# SRSF6 – Serine/arginine-rich splicing factor 6, Homo sapiens (entries 1 to 257 of 1029)

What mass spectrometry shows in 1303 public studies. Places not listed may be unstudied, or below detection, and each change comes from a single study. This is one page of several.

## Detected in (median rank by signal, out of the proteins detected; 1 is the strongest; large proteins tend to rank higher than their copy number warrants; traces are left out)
- HSC-6 cells  rank 78 of 3200 (1 study)
- iPSC-derived midbrain progenitor cells  rank 120 of 6700 (1 study)
- MAST109 cells  rank 150 of 8700 (1 study)
- hematopoietic stem cells  rank 97 of 3500 (1 study)
- Merkel cell carcinoma xenograft tumor (Homo sapiens with Mus musculus)  rank 170 of 11000 (1 study)
- Mast97 cells  rank 170 of 8700 (1 study)
- HD-MB03 cells  rank 120 of 4300 (2 studies, 120 to 130)
- embryo  rank 72 of 1200 (1 study)
- CD8+ CAR-T cells  rank 170 of 6400 (1 study)
- KCNR cells  rank 210 of 8700 (1 study)
- trophectoderm-like cells  rank 210 of 8600 (1 study)
- VCaP cells  rank 190 of 7100 (1 study)
- hESC-derived organoids  rank 200 of 7200 (1 study)
- NCI-H23 cells  rank 170 of 5400 (2 studies, 120 to 220)
- imBMEP-A cells  rank 140 of 3500 (1 study)
- LUHMES cells  rank 160 of 4700 (2 studies, 90 to 240)
- SCC-25 cells  rank 140 of 3300 (1 study)
- stem cell-derived islets  rank 170 of 4700 (1 study)
- AML cells  rank 200 of 6000 (3 studies, 170 to 470)
- lung adenocarcinoma cells  rank 200 of 5600 (3 studies, 190 to 1400)
- OVCAR-3 cells  rank 230 of 7300 (3 studies, 200 to 700)
- PEO1 cells  rank 220 of 6300 (1 study)
- iPSC-derived retinal pigment epithelium  rank 250 of 7600 (1 study)
- EGI-1 cells  rank 220 of 5800 (1 study)
- prostate cancer cells  rank 250 of 7100 (3 studies, 150 to 500)
- transplanted colon organoids  rank 210 of 4700 (1 study)
- brain organoids (Homo sapiens with Oropouche virus)  rank 230 of 5200 (1 study)
- H441 cells  rank 280 of 7600 (3 studies, 180 to 330)
- lymphoma cell lines  rank 300 of 9100 (1 study)
- kidney organoids  rank 200 of 3800 (2 studies, 200 to 210)
- MDA-MB-435 cells  rank 150 of 2000 (1 study)
- iPSC-derived cardioids  rank 220 of 4600 (1 study)
- MNT-1 cells  rank 260 of 5800 (2 studies, 240 to 290)
- maternal-fetal contact region  rank 120 of 1200 (1 study)
- Burkitt lymphoma tumor  rank 250 of 4900 (1 study)
- GSC456 glioblastoma stem cells  rank 310 of 7000 (1 study)
- HCT-15 cells  rank 280 of 5900 (2 studies, 170 to 400)
- LNCaP AI cells  rank 300 of 6700 (1 study)
- SCC61 cells  rank 220 of 3300 (1 study)
- cardiac microtissue  rank 220 of 3300 (1 study)
- pancreatic neuroendocrine neoplasm  rank 330 of 7000 (1 study)
- NCI-H660 cells  rank 380 of 9500 (1 study)
- CHP-212 cells  rank 180 of 1900 (1 study)
- iPSC-derived cardiac cells  rank 340 of 6800 (1 study)
- BeWo b30 cells  rank 260 of 4000 (1 study)
- neural progenitor cells  rank 320 of 5700 (5 studies, 120 to 1000)
- OV231 cells  rank 360 of 7200 (1 study)
- 1411H cells  rank 200 of 2100 (1 study)
- H9 embryonic stem cells  rank 290 of 4600 (1 study)
- DU145 cells  rank 340 of 6200 (2 studies, 95 to 580)
- SK-MEL-147 cells  rank 390 of 8000 (1 study)
- neuroblastoma cells  rank 270 of 3800 (1 study)
- WM239A cells  rank 380 of 7200 (1 study)
- Huh7 xenograft tumor (Homo sapiens with Mus musculus)  rank 300 of 4400 (1 study)
- CuFi-5 cells  rank 270 of 3700 (1 study)
- SK-N-BE(2) cells  rank 370 of 6600 (2 studies, 260 to 470)
- EBC-1 cells  rank 320 of 5000 (2 studies, 230 to 420)
- iPSC-derived astrocytes (Homo sapiens with JC polyomavirus)  rank 400 of 7600 (1 study)
- BLM cells  rank 410 of 7700 (1 study)
- A549 cells (Homo sapiens with Influenza A virus)  rank 400 of 7100 (4 studies, 280 to 860)
- HT-29 cells  rank 400 of 7100 (6 studies, 220 to 630)
- AC16 cells  rank 380 of 6500 (2 studies, 200 to 570)
- VL-17A cells  rank 370 of 6100 (1 study)
- ventricular zone  rank 240 of 2600 (1 study)
- KM12L4a cells  rank 360 of 5600 (1 study)
- colon cancer cells  rank 380 of 6100 (1 study)
- H1944 cells  rank 250 of 2700 (1 study)
- NALM-6 cells  rank 440 of 8100 (1 study)
- RS4;11 cells  rank 380 of 5800 (1 study)
- endometrial organoids  rank 160 of 1100 (1 study)
- CD4+ CAR-T cells  rank 360 of 5100 (1 study)
- epithelial cells  rank 270 of 2900 (1 study)
- T-REx-293 cells  rank 420 of 7100 (2 studies, 370 to 470)
- 451Lu cells  rank 320 of 4000 (1 study)
- 22Rv1 cells  rank 360 of 5200 (7 studies, 160 to 1700)
- RCC4 cells  rank 400 of 6300 (1 study)
- peripheral blood leukocytes  rank 330 of 4100 (1 study)
- K562 cells  rank 400 of 6100 (21 studies, middle half 260 to 740)
- lung airway cells  rank 200 of 1500 (1 study)
- RMG-1 cells  rank 260 of 2500 (1 study)
- limbal epithelial stem cells  rank 330 of 4100 (1 study)
- colon goblet cells  rank 430 of 6800 (1 study)
- Calu-3 cells  rank 450 of 7400 (2 studies, 310 to 590)
- KARPAS-45 cells  rank 310 of 3400 (1 study)
- SIG-M5 cells  rank 400 of 5800 (1 study)
- KG-1a cells  rank 410 of 6000 (1 study)
- SW480 cells  rank 430 of 6500 (9 studies, middle half 410 to 480)
- EOL-1 cells  rank 410 of 5900 (1 study)
- SKM-1 cells  rank 420 of 6000 (1 study)
- cortical plate  rank 280 of 2600 (1 study)
- Flp-In T-REx 293 cells  rank 500 of 8300 (1 study)
- AMO-1 cells  rank 340 of 3900 (2 studies, 290 to 400)
- MM6 cells  rank 420 of 5900 (1 study)
- SH-SY5Y cells  rank 460 of 7100 (16 studies, middle half 340 to 690)
- skin tumor  rank 450 of 6500 (1 study)
- CHME3 cells  rank 340 of 3800 (1 study)
- UT-7 cells  rank 430 of 5900 (1 study)
- HEL92.1.7 cells  rank 430 of 5800 (1 study)
- umbilical cord blood  rank 260 of 2200 (1 study)
- SD-1 cells  rank 430 of 5700 (1 study)
- iPSC-derived skeletal muscle cells  rank 190 of 1200 (1 study)
- SET-2 cells  rank 440 of 5900 (1 study)
- SK-MEL-2 cells  rank 470 of 6600 (1 study)
- MD55A3 cells  rank 510 of 7700 (1 study)
- SW620 cells  rank 420 of 5000 (6 studies, 170 to 1000)
- ME-1 cells  rank 450 of 5800 (1 study)
- SQ20B cells  rank 340 of 3200 (1 study)
- QBI-293 cells  rank 500 of 7000 (1 study)
- thymus  rank 330 of 3100 (1 study)
- HPB-ALL cells  rank 340 of 3200 (1 study)
- THP-1 cells  rank 420 of 4800 (16 studies, middle half 260 to 690)
- ML-2 cells  rank 460 of 5800 (1 study)
- MOLM-13 cells  rank 460 of 5800 (3 studies, 120 to 1100)
- NT2 cells  rank 480 of 6100 (2 studies, 250 to 700)
- HAP1 cells  rank 520 of 7000 (10 studies, middle half 270 to 820)
- Panc-1 cells  rank 450 of 5300 (7 studies, 110 to 720)
- OCI-AML5 cells  rank 470 of 5900 (1 study)
- U1 cells (Homo sapiens with Human immunodeficiency virus 1)  rank 500 of 6400 (1 study)
- Huh7 cells  rank 500 of 6500 (14 studies, middle half 310 to 940)
- JeKo-1 cells  rank 460 of 5500 (1 study)
- H1792 cells  rank 340 of 2900 (1 study)
- LN-18 cells  rank 300 of 2300 (1 study)
- triple-negative breast cancer cells  rank 300 of 2300 (1 study)
- 293T cells (Homo sapiens with Severe acute respiratory syndrome coronavirus 2)  rank 550 of 7600 (1 study)
- MDA-MB-436 cells  rank 260 of 1600 (1 study)
- SUP-T1 cells  rank 330 of 2700 (2 studies, 320 to 340)
- colon organoids  rank 360 of 3300 (3 studies, 120 to 1500)
- HEK293T cells (Homo sapiens with Human immunodeficiency virus 1)  rank 180 of 800 (1 study)
- U251 cells  rank 470 of 5400 (3 studies, 180 to 1300)
- MV4-11 cells  rank 500 of 6300 (6 studies, 140 to 810)
- KM12C cells  rank 520 of 6800 (1 study)
- cholangiocytes  rank 550 of 7500 (1 study)
- MM.1S cells  rank 480 of 5600 (8 studies, middle half 420 to 750)
- JSQ-3 cells  rank 370 of 3300 (1 study)
- KM12SM cells  rank 530 of 6700 (1 study)
- HT-1080 cells  rank 460 of 5000 (5 studies, 180 to 1000)
- HEK293 cells  rank 480 of 5500 (49 studies, middle half 340 to 740)
- Jurkat cells  rank 510 of 6200 (17 studies, middle half 380 to 820)
- bone marrow  rank 400 of 3800 (2 studies, 360 to 450)
- induced regulatory T cells  rank 380 of 3500 (1 study)
- ALL-SIL cells  rank 380 of 3300 (1 study)
- differentiated SH-SY5Y cells  rank 240 of 1300 (1 study)
- UPMD2 cells  rank 370 of 3200 (1 study)
- NCI-H2030 cells  rank 500 of 5600 (2 studies, 260 to 730)
- SK-N-BE(2) cells (Homo sapiens with Human alphaherpesvirus 3)  rank 500 of 5600 (1 study)
- neural stem cell spheroids  rank 340 of 2600 (1 study)
- KG-1 cells  rank 520 of 6000 (1 study)
- T24 cells  rank 370 of 3000 (3 studies, 5 to 800)
- NCI-H1975 cells  rank 500 of 5500 (2 studies, 480 to 520)
- BE(2)-C cells  rank 500 of 5400 (2 studies, 360 to 630)
- H460 cells  rank 470 of 4800 (2 studies, 460 to 480)
- CCRF-CEM cells  rank 410 of 3600 (1 study)
- THP-1 macrophages  rank 470 of 4800 (9 studies, middle half 230 to 620)
- LOUCY cells  rank 410 of 3600 (1 study)
- P12-ICHIKAWA cells  rank 390 of 3300 (1 study)
- chronic lymphocytic leukemia cells  rank 420 of 3800 (3 studies, 210 to 470)
- SW48 cells  rank 390 of 3400 (1 study)
- peripheral blood mononuclear cells  rank 520 of 5900 (5 studies, 150 to 990)
- 293T cells  rank 500 of 5400 (2 studies, 440 to 560)
- choroid plexus organoids  rank 550 of 6300 (1 study)
- embryoid bodies  rank 580 of 7200 (1 study)
- intermediate monocytes  rank 440 of 4100 (1 study)
- PLB-985 cells  rank 530 of 5900 (1 study)
- Ishikawa cells  rank 510 of 5400 (2 studies)
- Huh-7 Lunet cells  rank 360 of 2700 (1 study)
- HEK293T cells  rank 500 of 5100 (46 studies, middle half 310 to 960)
- LNCaP cells  rank 500 of 5000 (8 studies, middle half 300 to 910)
- A549 cells  rank 560 of 6300 (28 studies, middle half 390 to 880)
- breast tumor  rank 430 of 3700 (8 studies, middle half 270 to 660)
- A673 cells  rank 540 of 5900 (2 studies, 110 to 980)
- astrocytes  rank 440 of 4000 (3 studies, 280 to 1000)
- AGS cells  rank 510 of 5300 (3 studies, 290 to 550)
- intrahepatic cholangiocarcinoma cell lines  rank 360 of 2700 (1 study)
- RKO cells  rank 490 of 4700 (8 studies, middle half 410 to 810)
- PSN1 cells  rank 670 of 8900 (1 study)
- HBLAK cells  rank 350 of 2400 (1 study)
- A431/CCKBR cells  rank 420 of 3500 (1 study)
- HMEC-1 cells  rank 410 of 3300 (1 study)
- activated CD4+ T cells  rank 420 of 3400 (1 study)
- SiHa cells (Homo sapiens with Human papillomavirus type 16)  rank 450 of 3900 (1 study)
- H1299 cells  rank 610 of 7300 (3 studies, 170 to 1500)
- breast cell lines  rank 350 of 2300 (1 study)
- THP-1 cells (Homo sapiens with Semliki Forest virus)  rank 500 of 4900 (1 study)
- intracellular in epithelial cells (Pseudomonas aeruginosa with Homo sapiens)  rank 470 of 4200 (1 study)
- SKOV3-IP1 cells  rank 570 of 6300 (1 study)
- Mono-Mac-6 cells  rank 560 of 6000 (1 study)
- PL-21 cells  rank 550 of 5700 (1 study)
- ovarian carcinoma  rank 480 of 4400 (1 study)
- induced pluripotent stem cells  rank 620 of 7300 (18 studies, middle half 380 to 870)
- ARPE-19 cells  rank 590 of 6600 (2 studies, 220 to 970)
- BJ-5ta cells  rank 590 of 6400 (1 study)
- SEM cells  rank 660 of 8100 (1 study)
- Calu-3 cells (Homo sapiens with Severe acute respiratory syndrome coronavirus 2)  rank 630 of 7400 (3 studies, 390 to 1400)
- MOLT-16 cells  rank 430 of 3400 (1 study)
- OMM2.5 cells  rank 430 of 3400 (1 study)
- tumor pericytes  rank 550 of 5600 (1 study)
- honeycomb cyst airway  rank 450 of 3500 (1 study)
- gastric cancer cell lines  rank 650 of 7500 (1 study)
- SK-N-BE(2)-C cells  rank 520 of 4700 (1 study)
- bile duct  rank 220 of 880 (1 study)
- KM12 cells  rank 560 of 5500 (2 studies, 480 to 640)
- exocrine pancreas  rank 580 of 5800 (2 studies, 230 to 920)
- LS1034 cells  rank 680 of 7900 (1 study)
- OV81.2 cells  rank 650 of 7200 (1 study)
- neural retina  rank 220 of 810 (1 study)
- naive B cells  rank 440 of 3300 (2 studies, 140 to 740)
- patient-derived tumoroids  rank 630 of 6600 (1 study)
- small airway  rank 400 of 2600 (1 study)
- articular chondrocytes  rank 660 of 7200 (1 study)
- MUTZ-3 cells  rank 500 of 4200 (1 study)
- A375 cells  rank 590 of 5600 (14 studies, middle half 340 to 680)
- RD cells  rank 700 of 7700 (2 studies)
- proximal tubular epithelial cells  rank 630 of 6400 (1 study)
- EA.hy926 cells  rank 700 of 7900 (2 studies, 330 to 1100)
- Hep3B2.1-7 cells  rank 650 of 6600 (1 study)
- Huh7 cells (Homo sapiens with Severe acute respiratory syndrome coronavirus 2)  rank 610 of 5900 (2 studies, 420 to 810)
- ReN-derived astrocytes  rank 390 of 2300 (1 study)
- OCI-AML2 cells  rank 580 of 5200 (2 studies, 410 to 760)
- 92-1 cells  rank 440 of 2900 (1 study)
- RPMI-8226 cells  rank 570 of 4900 (3 studies, 510 to 950)
- prostate  rank 410 of 2500 (3 studies, 350 to 1000)
- PNT1A cells  rank 600 of 5300 (1 study)
- bone marrow leukemic blasts  rank 380 of 2200 (1 study)
- OCI-AML3 cells  rank 540 of 4300 (3 studies, 500 to 700)
- melanoma  rank 710 of 7300 (3 studies, 510 to 2000)
- A2780 cells  rank 650 of 6100 (4 studies, 240 to 1400)
- Flp-In 293 cells  rank 720 of 7700 (1 study)
- CD4+ T cells  rank 600 of 5200 (4 studies, 120 to 1900)
- giant cell tumor of bone cells  rank 700 of 7000 (1 study)
- HUVEC-CS cells  rank 640 of 5900 (1 study)
- HSB-2 cells  rank 480 of 3300 (1 study)
- pericytes (Homo sapiens with Severe acute respiratory syndrome coronavirus 2)  rank 670 of 6500 (1 study)
- astrocytes (Homo sapiens with Human immunodeficiency virus 1 with Severe acute respiratory syndrome coronavirus 2)  rank 630 of 5600 (1 study)
- neural stem cells  rank 770 of 8400 (2 studies, 390 to 1200)
- adipose-derived stem cells  rank 470 of 3100 (1 study)
- Huh7 cells (Homo sapiens with Zika virus)  rank 360 of 1800 (1 study)
- SU-DIPGXIII cells  rank 430 of 2600 (1 study)
- JHOC-5 cells  rank 700 of 6900 (2 studies, 160 to 1200)
- CD8+ T cells  rank 410 of 2400 (4 studies, 180 to 1200)
- cortical neurons  rank 400 of 2200 (1 study)
- MEG-01 cells  rank 730 of 7300 (2 studies, 390 to 1100)
- MelJuSo cells  rank 610 of 5000 (2 studies, 570 to 650)
- MCF7 cells  rank 560 of 4200 (33 studies, middle half 380 to 800)
- WM989-A6-G3 cells  rank 140 of 280 (1 study)
- A431 cells  rank 670 of 6200 (4 studies, 140 to 1000)
- DLD-1 cells  rank 530 of 3800 (9 studies, middle half 380 to 580)
- Ewing sarcoma cells  rank 740 of 7300 (1 study)
- acute myeloid leukemia cells  rank 560 of 4300 (1 study)
- UM-UC-3 cells  rank 560 of 4100 (2 studies, 540 to 580)
- 2102Ep cells  rank 490 of 3200 (1 study)
- HEL cells  rank 650 of 5500 (1 study)
- brain microvascular endothelial cells  rank 610 of 4900 (5 studies, 430 to 1300)
- SK-N-SH cells  rank 500 of 3300 (1 study)
- iPSC-derived podocytes  rank 510 of 3400 (1 study)
- HK-2 cells  rank 600 of 4600 (2 studies, 100 to 1100)
- T cells  rank 540 of 3700 (7 studies, 170 to 1200)
- bronchoalveolar lavage fluid  rank 600 of 4600 (1 study)